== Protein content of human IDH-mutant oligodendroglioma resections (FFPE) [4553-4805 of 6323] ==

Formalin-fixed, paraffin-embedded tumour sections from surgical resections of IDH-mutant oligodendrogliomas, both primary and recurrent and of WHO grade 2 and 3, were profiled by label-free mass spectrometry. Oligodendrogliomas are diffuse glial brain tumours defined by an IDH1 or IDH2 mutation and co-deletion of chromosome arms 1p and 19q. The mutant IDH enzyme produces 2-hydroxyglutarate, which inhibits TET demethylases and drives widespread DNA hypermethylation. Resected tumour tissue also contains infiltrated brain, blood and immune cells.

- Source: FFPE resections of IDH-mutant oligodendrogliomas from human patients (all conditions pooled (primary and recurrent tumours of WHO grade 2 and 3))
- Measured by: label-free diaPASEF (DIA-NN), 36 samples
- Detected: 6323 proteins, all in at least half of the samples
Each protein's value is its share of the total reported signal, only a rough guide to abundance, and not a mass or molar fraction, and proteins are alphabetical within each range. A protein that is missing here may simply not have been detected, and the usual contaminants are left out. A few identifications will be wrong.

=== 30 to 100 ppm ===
{"Gene name": "ABCA1", "Protein name": "Phospholipid-transporting ATPase ABCA1"}
{"Gene name": "ABCB1", "Protein name": "ATP-dependent translocase ABCB1"}
{"Gene name": "ACTL6B", "Protein name": "Actin-like protein 6B"}
{"Gene name": "AJM1", "Protein name": "Apical junction component 1 homolog"}
{"Gene name": "AKT1S1", "Protein name": "Proline-rich AKT1 substrate 1"}
{"Gene name": "ALG11", "Protein name": "GDP-Man:Man(3)GlcNAc(2)-PP-Dol alpha-1,2-mannosyltransferase"}
{"Gene name": "ALG9", "Protein name": "Alpha-1,2-mannosyltransferase ALG9"}
{"Gene name": "AMPD3", "Protein name": "AMP deaminase 3"}
{"Gene name": "AMT", "Protein name": "Aminomethyltransferase, mitochondrial"}
{"Gene name": "AMZ2", "Protein name": "Archaemetzincin-2"}
{"Gene name": "ANKIB1", "Protein name": "Ankyrin repeat and IBR domain-containing protein 1"}
{"Gene name": "APIP", "Protein name": "Methylthioribulose-1-phosphate dehydratase"}
{"Gene name": "ARFGEF1", "Protein name": "Brefeldin A-inhibited guanine nucleotide-exchange protein 1"}
{"Gene name": "ARIH1", "Protein name": "E3 ubiquitin-protein ligase ARIH1"}
{"Gene name": "ASAP2", "Protein name": "Arf-GAP with SH3 domain, ANK repeat and PH domain-containing protein 2"}
{"Gene name": "ASH2L", "Protein name": "Set1/Ash2 histone methyltransferase complex subunit ASH2"}
{"Gene name": "ASIC1", "Protein name": "Acid-sensing ion channel 1"}
{"Gene name": "ATAD3B", "Protein name": "ATPase family AAA domain-containing protein 3B"}
{"Gene name": "BAD", "Protein name": "Bcl2-associated agonist of cell death"}
{"Gene name": "BAG1", "Protein name": "BAG family molecular chaperone regulator 1"}
{"Gene name": "BCAP29", "Protein name": "B-cell receptor-associated protein 29"}
{"Gene name": "BCKDHB", "Protein name": "2-oxoisovalerate dehydrogenase subunit beta, mitochondrial"}
{"Gene name": "BMP2K", "Protein name": "BMP-2-inducible protein kinase"}
{"Gene name": "BMS1", "Protein name": "Ribosome biogenesis protein BMS1 homolog"}
{"Gene name": "BOP1", "Protein name": "Ribosome biogenesis protein BOP1"}
{"Gene name": "CA8", "Protein name": "Carbonic anhydrase-related protein"}
{"Gene name": "CAMKK1", "Protein name": "Calcium/calmodulin-dependent protein kinase kinase 1"}
{"Gene name": "CARMIL2", "Protein name": "Capping protein, Arp2/3 and myosin-I linker protein 2"}
{"Gene name": "CCDC9", "Protein name": "Coiled-coil domain-containing protein 9"}
{"Gene name": "CCDC92", "Protein name": "Coiled-coil domain-containing protein 92"}
{"Gene name": "CCM2", "Protein name": "Cerebral cavernous malformations 2 protein"}
{"Gene name": "CD2AP", "Protein name": "CD2-associated protein"}
{"Gene name": "CDC23", "Protein name": "Cell division cycle protein 23 homolog"}
{"Gene name": "CDV3", "Protein name": "Protein CDV3 homolog"}
{"Gene name": "CEBPZ", "Protein name": "CCAAT/enhancer-binding protein zeta"}
{"Gene name": "CHKB", "Protein name": "Choline/ethanolamine kinase"}
{"Gene name": "CLPTM1L", "Protein name": "Lipid scramblase CLPTM1L"}
{"Gene name": "CLVS1", "Protein name": "Clavesin-1"}
{"Gene name": "CNOT10", "Protein name": "CCR4-NOT transcription complex subunit 10"}
{"Gene name": "COPZ1", "Protein name": "Coatomer subunit zeta-1"}
{"Gene name": "CPS1", "Protein name": "Carbamoyl-phosphate synthase [ammonia], mitochondrial"}
{"Gene name": "CPSF2", "Protein name": "Cleavage and polyadenylation specificity factor subunit 2"}
{"Gene name": "CPT1C", "Protein name": "Palmitoyl thioesterase CPT1C"}
{"Gene name": "CRLF3", "Protein name": "Cytokine receptor-like factor 3"}
{"Gene name": "CTDP1", "Protein name": "RNA polymerase II subunit A C-terminal domain phosphatase"}
{"Gene name": "CYBB", "Protein name": "NADPH oxidase 2"}
{"Gene name": "DDX28", "Protein name": "Probable ATP-dependent RNA helicase DDX28"}
{"Gene name": "DHX40", "Protein name": "Probable ATP-dependent RNA helicase DHX40"}
{"Gene name": "DLG5", "Protein name": "Disks large homolog 5"}
{"Gene name": "DMXL1", "Protein name": "DmX-like protein 1"}
{"Gene name": "DNAJC9", "Protein name": "DnaJ homolog subfamily C member 9"}
{"Gene name": "DUS2", "Protein name": "tRNA-dihydrouridine(20) synthase [NAD(P)+]-like"}
{"Gene name": "EFEMP1", "Protein name": "EGF-containing fibulin-like extracellular matrix protein 1"}
{"Gene name": "EIF4E2", "Protein name": "Eukaryotic translation initiation factor 4E type 2"}
{"Gene name": "ELAC1", "Protein name": "Zinc phosphodiesterase ELAC protein 1"}
{"Gene name": "EVI5L", "Protein name": "EVI5-like protein"}
{"Gene name": "F8A1", "Protein name": "40-kDa huntingtin-associated protein"}
{"Gene name": "FAAH", "Protein name": "Fatty-acid amide hydrolase 1"}
{"Gene name": "FAM107B", "Protein name": "Protein FAM107B"}
{"Gene name": "FCHO2", "Protein name": "F-BAR domain only protein 2"}
{"Gene name": "FUT8", "Protein name": "Alpha-(1,6)-fucosyltransferase"}
{"Gene name": "FYTTD1", "Protein name": "UAP56-interacting factor"}
{"Gene name": "GEMIN4", "Protein name": "Gem-associated protein 4"}
{"Gene name": "GFM2", "Protein name": "Ribosome-releasing factor 2, mitochondrial"}
{"Gene name": "GMFG", "Protein name": "Glia maturation factor gamma"}
{"Gene name": "GNB1L", "Protein name": "Guanine nucleotide-binding protein subunit beta-like protein 1"}
{"Gene name": "GNE", "Protein name": "Bifunctional UDP-N-acetylglucosamine 2-epimerase/N-acetylmannosamine kinase"}
{"Gene name": "GNL3", "Protein name": "Guanine nucleotide-binding protein-like 3"}
{"Gene name": "GNPNAT1", "Protein name": "Glucosamine 6-phosphate N-acetyltransferase"}
{"Gene name": "GRK5", "Protein name": "G protein-coupled receptor kinase 5"}
{"Gene name": "GSTCD", "Protein name": "Glutathione S-transferase C-terminal domain-containing protein"}
{"Gene name": "GTPBP6", "Protein name": "Putative GTP-binding protein 6"}
{"Gene name": "HEATR5A", "Protein name": "HEAT repeat-containing protein 5A"}
{"Gene name": "HEATR6", "Protein name": "HEAT repeat-containing protein 6"}
{"Gene name": "HELZ", "Protein name": "Probable helicase with zinc finger domain"}
{"Gene name": "HIF1AN", "Protein name": "Hypoxia-inducible factor 1-alpha inhibitor"}
{"Gene name": "HLA-DRA", "Protein name": "HLA class II histocompatibility antigen, DR alpha chain"}
{"Gene name": "HOMER3", "Protein name": "Homer protein homolog 3"}
{"Gene name": "HSPB6", "Protein name": "Heat shock protein beta-6"}
{"Gene name": "IFI16", "Protein name": "Gamma-interferon-inducible protein 16"}
{"Gene name": "ITGA7", "Protein name": "Integrin alpha-7"}
{"Gene name": "ITSN2", "Protein name": "Intersectin-2"}
{"Gene name": "JMY", "Protein name": "Junction-mediating and -regulatory protein"}
{"Gene name": "KIAA1671", "Protein name": "Uncharacterized protein KIAA1671"}
{"Gene name": "KLF12", "Protein name": "Krueppel-like factor 12"}
{"Gene name": "LGALS9", "Protein name": "Galectin-9"}
{"Gene name": "LMCD1", "Protein name": "LIM and cysteine-rich domains protein 1"}
{"Gene name": "LNPEP", "Protein name": "Leucyl-cystinyl aminopeptidase"}
{"Gene name": "LPIN1", "Protein name": "Phosphatidate phosphatase LPIN1"}
{"Gene name": "LTN1", "Protein name": "E3 ubiquitin-protein ligase listerin"}
{"Gene name": "LYRM2", "Protein name": "LYR motif-containing protein 2"}
{"Gene name": "MAP4K3", "Protein name": "Mitogen-activated protein kinase kinase kinase kinase 3"}
{"Gene name": "MAPK8", "Protein name": "Mitogen-activated protein kinase 8"}
{"Gene name": "MARK1", "Protein name": "Serine/threonine-protein kinase MARK1"}
{"Gene name": "MCMBP", "Protein name": "Mini-chromosome maintenance complex-binding protein"}
{"Gene name": "MED16", "Protein name": "Mediator of RNA polymerase II transcription subunit 16"}
{"Gene name": "MED4", "Protein name": "Mediator of RNA polymerase II transcription subunit 4"}
{"Gene name": "METAP1", "Protein name": "Methionine aminopeptidase 1"}
{"Gene name": "MON1A", "Protein name": "Vacuolar fusion protein MON1 homolog A"}
{"Gene name": "MORC3", "Protein name": "MORC family CW-type zinc finger protein 3"}
{"Gene name": "MPZL1", "Protein name": "Myelin protein zero-like protein 1"}
{"Gene name": "MRPL17", "Protein name": "Large ribosomal subunit protein bL17m"}
{"Gene name": "MRPS11", "Protein name": "Small ribosomal subunit protein uS11m"}
{"Gene name": "MRPS21", "Protein name": "Small ribosomal subunit protein bS21m"}
{"Gene name": "MSMO1", "Protein name": "Methylsterol monooxygenase 1"}
{"Gene name": "MTIF2", "Protein name": "Translation initiation factor IF-2, mitochondrial"}
{"Gene name": "MTMR3", "Protein name": "Phosphatidylinositol-3,5-bisphosphate 3-phosphatase MTMR3"}
{"Gene name": "MTX3", "Protein name": "Metaxin-3"}
{"Gene name": "MYH7", "Protein name": "Myosin-7"}
{"Gene name": "MYO16", "Protein name": "Unconventional myosin-XVI"}
{"Gene name": "NAA30", "Protein name": "N-alpha-acetyltransferase 30"}
{"Gene name": "NAP1L5", "Protein name": "Nucleosome assembly protein 1-like 5"}
{"Gene name": "NECTIN2", "Protein name": "Nectin-2"}
{"Gene name": "NEIL2", "Protein name": "Endonuclease 8-like 2"}
{"Gene name": "NEU3", "Protein name": "Sialidase-3"}
{"Gene name": "NEU4", "Protein name": "Sialidase-4"}
{"Gene name": "NLE1", "Protein name": "Notchless protein homolog 1"}
{"Gene name": "NLGN1", "Protein name": "Neuroligin-1"}
{"Gene name": "NME7", "Protein name": "Nucleoside diphosphate kinase homolog 7"}
{"Gene name": "NOSIP", "Protein name": "Nitric oxide synthase-interacting protein"}
{"Gene name": "NRP2", "Protein name": "Neuropilin-2"}
{"Gene name": "NTHL1", "Protein name": "Endonuclease III-like protein 1"}
{"Gene name": "NUDT11", "Protein name": "Diphosphoinositol polyphosphate phosphohydrolase 3-beta"}
{"Gene name": "NUP50", "Protein name": "Nuclear pore complex protein Nup50"}
{"Gene name": "OTUD7B", "Protein name": "OTU domain-containing protein 7B"}
{"Gene name": "PAK1IP1", "Protein name": "p21-activated protein kinase-interacting protein 1"}
{"Gene name": "PAK5", "Protein name": "Serine/threonine-protein kinase PAK 5"}
{"Gene name": "PAPSS2", "Protein name": "Bifunctional 3'-phosphoadenosine 5'-phosphosulfate synthase 2"}
{"Gene name": "PATL1", "Protein name": "Protein PAT1 homolog 1"}
{"Gene name": "PCNX3", "Protein name": "Pecanex-like protein 3"}
{"Gene name": "PDGFRB", "Protein name": "Platelet-derived growth factor receptor beta"}
{"Gene name": "PDLIM3", "Protein name": "PDZ and LIM domain protein 3"}
{"Gene name": "PEAK1", "Protein name": "Inactive tyrosine-protein kinase PEAK1"}
{"Gene name": "PECR", "Protein name": "Peroxisomal trans-2-enoyl-CoA reductase"}
{"Gene name": "PHF2", "Protein name": "Lysine-specific demethylase PHF2"}
{"Gene name": "PIP4P1", "Protein name": "Type 1 phosphatidylinositol 4,5-bisphosphate 4-phosphatase"}
{"Gene name": "PLA2G6", "Protein name": "85/88 kDa calcium-independent phospholipase A2"}
{"Gene name": "PLXNA3", "Protein name": "Plexin-A3"}
{"Gene name": "POLD1", "Protein name": "DNA polymerase delta catalytic subunit"}
{"Gene name": "POLG2", "Protein name": "DNA polymerase subunit gamma-2"}
{"Gene name": "POLR2G", "Protein name": "DNA-directed RNA polymerase II subunit RPB7"}
{"Gene name": "PPP1R1B", "Protein name": "Protein phosphatase 1 regulatory subunit 1B"}
{"Gene name": "PPP1R9A", "Protein name": "Neurabin-1"}
{"Gene name": "PPP4R3A", "Protein name": "Serine/threonine-protein phosphatase 4 regulatory subunit 3A"}
{"Gene name": "PPP6C", "Protein name": "Serine/threonine-protein phosphatase 6 catalytic subunit"}
{"Gene name": "PRCC", "Protein name": "Proline-rich protein PRCC"}
{"Gene name": "PRRT1", "Protein name": "Proline-rich transmembrane protein 1"}
{"Gene name": "PTPMT1", "Protein name": "Phosphatidylglycerophosphatase and protein-tyrosine phosphatase 1"}
{"Gene name": "QTRT2", "Protein name": "Queuine tRNA-ribosyltransferase accessory subunit 2"}
{"Gene name": "RAB27B", "Protein name": "Ras-related protein Rab-27B"}
{"Gene name": "RABGAP1L", "Protein name": "Rab GTPase-activating protein 1-like"}
{"Gene name": "RAP1GAP2", "Protein name": "Rap1 GTPase-activating protein 2"}
{"Gene name": "RAPGEF1", "Protein name": "Rap guanine nucleotide exchange factor 1"}
{"Gene name": "RAPGEF4", "Protein name": "Rap guanine nucleotide exchange factor 4"}
{"Gene name": "RASA4", "Protein name": "Ras GTPase-activating protein 4"}
{"Gene name": "RASSF2", "Protein name": "Ras association domain-containing protein 2"}
{"Gene name": "RB1", "Protein name": "Retinoblastoma-associated protein"}
{"Gene name": "RBM33", "Protein name": "RNA-binding protein 33"}
{"Gene name": "RBM42", "Protein name": "RNA-binding protein 42"}
{"Gene name": "RDH13", "Protein name": "Retinol dehydrogenase 13"}
{"Gene name": "RIN1", "Protein name": "Ras and Rab interactor 1"}
{"Gene name": "RNASEH2C", "Protein name": "Ribonuclease H2 subunit C"}
{"Gene name": "RRP12", "Protein name": "RRP12-like protein"}
{"Gene name": "RTN4IP1", "Protein name": "NAD(P)H oxidoreductase RTN4IP1, mitochondrial"}
{"Gene name": "SAMD4A", "Protein name": "Protein Smaug homolog 1"}
{"Gene name": "SDHC", "Protein name": "Succinate dehydrogenase cytochrome b560 subunit, mitochondrial"}
{"Gene name": "SEC11A", "Protein name": "Signal peptidase complex catalytic subunit SEC11A"}
{"Gene name": "SEC62", "Protein name": "Translocation protein SEC62"}
{"Gene name": "SELENOO", "Protein name": "Protein adenylyltransferase SelO, mitochondrial"}
{"Gene name": "SERPINA6", "Protein name": "Corticosteroid-binding globulin"}
{"Gene name": "SH3BP5L", "Protein name": "SH3 domain-binding protein 5-like"}
{"Gene name": "SLC25A40", "Protein name": "Mitochondrial glutathione transporter SLC25A40"}
{"Gene name": "SLC32A1", "Protein name": "Vesicular inhibitory amino acid transporter"}
{"Gene name": "SLC4A10", "Protein name": "Sodium-driven chloride bicarbonate exchanger"}
{"Gene name": "SMARCD1", "Protein name": "SWI/SNF-related matrix-associated actin-dependent regulator of chromatin subfamily D member 1"}
{"Gene name": "SNRNP27", "Protein name": "U4/U6.U5 small nuclear ribonucleoprotein 27 kDa protein"}
{"Gene name": "SOS1", "Protein name": "Son of sevenless homolog 1"}
{"Gene name": "SRSF4", "Protein name": "Serine/arginine-rich splicing factor 4"}
{"Gene name": "STAB1", "Protein name": "Stabilin-1"}
{"Gene name": "STARD10", "Protein name": "START domain-containing protein 10"}
{"Gene name": "STK11IP", "Protein name": "Serine/threonine-protein kinase 11-interacting protein"}
{"Gene name": "STMN3", "Protein name": "Stathmin-3"}
{"Gene name": "STRADA", "Protein name": "STE20-related kinase adapter protein alpha"}
{"Gene name": "SYAP1", "Protein name": "Synapse-associated protein 1"}
{"Gene name": "SYNE3", "Protein name": "Nesprin-3"}
{"Gene name": "TAF9", "Protein name": "Transcription initiation factor TFIID subunit 9"}
{"Gene name": "TEX264", "Protein name": "Testis-expressed protein 264"}
{"Gene name": "TFB2M", "Protein name": "Dimethyladenosine transferase 2, mitochondrial"}
{"Gene name": "THAP11", "Protein name": "THAP domain-containing protein 11"}
{"Gene name": "TIMM21", "Protein name": "Mitochondrial import inner membrane translocase subunit Tim21"}
{"Gene name": "TMEM132E", "Protein name": "Transmembrane protein 132E"}
{"Gene name": "TMPPE", "Protein name": "Transmembrane protein with metallophosphoesterase domain"}
{"Gene name": "TNXB", "Protein name": "Tenascin-X"}
{"Gene name": "TRADD", "Protein name": "Tumor necrosis factor receptor type 1-associated DEATH domain protein"}
{"Gene name": "TRAPPC10", "Protein name": "Trafficking protein particle complex subunit 10"}
{"Gene name": "TRAPPC12", "Protein name": "Trafficking protein particle complex subunit 12"}
{"Gene name": "TRAPPC2L", "Protein name": "Trafficking protein particle complex subunit 2-like protein"}
{"Gene name": "TRIM33", "Protein name": "E3 ubiquitin-protein ligase TRIM33"}
{"Gene name": "TRIM36", "Protein name": "E3 ubiquitin-protein ligase TRIM36"}
{"Gene name": "TRIP11", "Protein name": "Thyroid receptor-interacting protein 11"}
{"Gene name": "TRIR", "Protein name": "Telomerase RNA component interacting RNase"}
{"Gene name": "TRUB2", "Protein name": "Pseudouridylate synthase TRUB2, mitochondrial"}
{"Gene name": "TTC9", "Protein name": "Tetratricopeptide repeat protein 9A"}
{"Gene name": "UBE3B", "Protein name": "Ubiquitin-protein ligase E3B"}
{"Gene name": "UBR1", "Protein name": "E3 ubiquitin-protein ligase UBR1"}
{"Gene name": "VPS28", "Protein name": "Vacuolar protein sorting-associated protein 28 homolog"}
{"Gene name": "WARS2", "Protein name": "Tryptophan--tRNA ligase, mitochondrial"}
{"Gene name": "WDR45B", "Protein name": "WD repeat domain phosphoinositide-interacting protein 3"}
{"Gene name": "WTAP", "Protein name": "Pre-mRNA-splicing regulator WTAP"}
{"Gene name": "ZFYVE16", "Protein name": "Zinc finger FYVE domain-containing protein 16"}
{"Gene name": "ZFYVE21", "Protein name": "Zinc finger FYVE domain-containing protein 21"}
{"Gene name": "ZNF512B", "Protein name": "Zinc finger protein 512B"}
{"Gene name": "ZNF592", "Protein name": "Zinc finger protein 592"}
{"Gene name": "ZW10", "Protein name": "Centromere/kinetochore protein zw10 homolog"}

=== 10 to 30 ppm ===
{"Gene name": "ADA", "Protein name": "Adenosine deaminase"}
{"Gene name": "ARFGAP3", "Protein name": "ADP-ribosylation factor GTPase-activating protein 3"}
{"Gene name": "ARID1A", "Protein name": "AT-rich interactive domain-containing protein 1A"}
{"Gene name": "BRSK2", "Protein name": "Serine/threonine-protein kinase BRSK2"}
{"Gene name": "CACNB3", "Protein name": "Voltage-dependent L-type calcium channel subunit beta-3"}
{"Gene name": "CHGA", "Protein name": "Chromogranin-A"}
{"Gene name": "COL12A1", "Protein name": "Collagen alpha-1(XII) chain"}
{"Gene name": "CPNE4", "Protein name": "Copine-4"}
{"Gene name": "CREBBP", "Protein name": "CREB-binding protein"}
{"Gene name": "DNAJC10", "Protein name": "DnaJ homolog subfamily C member 10"}
{"Gene name": "DOCK2", "Protein name": "Dedicator of cytokinesis protein 2"}
{"Gene name": "DOP1B", "Protein name": "Protein DOP1B"}
{"Gene name": "GDE1", "Protein name": "Glycerophosphodiester phosphodiesterase 1"}
{"Gene name": "GLRX5", "Protein name": "Glutaredoxin-related protein 5, mitochondrial"}
{"Gene name": "GP1BA", "Protein name": "Platelet glycoprotein Ib alpha chain"}
{"Gene name": "GRIN1", "Protein name": "Glutamate receptor ionotropic, NMDA 1"}
{"Gene name": "HMCES", "Protein name": "Abasic site processing protein HMCES"}
{"Gene name": "KIF1B", "Protein name": "Kinesin-like protein KIF1B"}
{"Gene name": "LARP7", "Protein name": "La-related protein 7"}
{"Gene name": "NOL7", "Protein name": "U3 small nucleolar RNA-associated protein NOL7"}
{"Gene name": "NUB1", "Protein name": "NEDD8 ultimate buster 1"}
{"Gene name": "NUDT19", "Protein name": "Acyl-coenzyme A diphosphatase NUDT19"}
{"Gene name": "NUP62", "Protein name": "Nuclear pore glycoprotein p62"}
{"Gene name": "OLFM2", "Protein name": "Noelin-2"}
{"Gene name": "PAPOLA", "Protein name": "Poly(A) polymerase alpha"}
{"Gene name": "PHC2", "Protein name": "Polyhomeotic-like protein 2"}
{"Gene name": "PNMA8B", "Protein name": "Paraneoplastic antigen-like protein 8B"}
{"Gene name": "PODN", "Protein name": "Podocan"}
{"Gene name": "RAB30", "Protein name": "Ras-related protein Rab-30"}
{"Gene name": "RBMXL1", "Protein name": "RNA binding motif protein, X-linked-like-1"}
{"Gene name": "RBP1", "Protein name": "Retinol-binding protein 1"}
{"Gene name": "RNF40", "Protein name": "E3 ubiquitin-protein ligase BRE1B"}
{"Gene name": "SLC25A19", "Protein name": "Mitochondrial thiamine pyrophosphate carrier"}
{"Gene name": "SLC4A1AP", "Protein name": "Kanadaptin"}
{"Gene name": "SRPRA", "Protein name": "Signal recognition particle receptor subunit alpha"}
{"Gene name": "TMEM41B", "Protein name": "Transmembrane protein 41B"}
{"Gene name": "WDR45", "Protein name": "WD repeat domain phosphoinositide-interacting protein 4"}
{"Gene name": "WDR59", "Protein name": "GATOR2 complex protein WDR59"}
{"Gene name": "ZC3H13", "Protein name": "Zinc finger CCCH domain-containing protein 13"}